MTARC2 Mitochondrial amidoxime reducing component 2, Bos taurus [Q1LZH1]

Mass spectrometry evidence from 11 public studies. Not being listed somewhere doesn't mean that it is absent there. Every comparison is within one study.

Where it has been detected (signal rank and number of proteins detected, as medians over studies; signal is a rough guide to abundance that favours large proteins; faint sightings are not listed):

* liver; no. 110 of 720 (1 study)
* kidney; no. 340 of 5200 (1 study)
* arcuate nucleus; no. 1400 of 4300 (1 study)
* soft palate epithelial cells (Bos taurus with Foot-and-mouth disease virus); no. 1300 of 2400 (1 study)
* rumen epithelium; no. 1600 of 3000 (1 study)
* testis; no. 2100 of 4400 (1 study)
* anterior pituitary; no. 2300 of 3800 (1 study)

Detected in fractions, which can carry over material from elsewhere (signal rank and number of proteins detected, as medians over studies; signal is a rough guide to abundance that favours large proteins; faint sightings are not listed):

* liver, membranes; no. 76 of 1000 (1 study)
* heart, mitochondria; no. 480 of 3500 (1 study)

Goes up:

* pregnancy month >7 vs month 1-2 [corpus luteum of German Fleckvieh dairy cows]: 2.4× (n=8)
* conventional differentiation medium vs undifferentiated myoblasts in myoblast medium [primary bovine myoblast lines derived from skeletal muscle and expanded in culture]: 1.4× (n=2)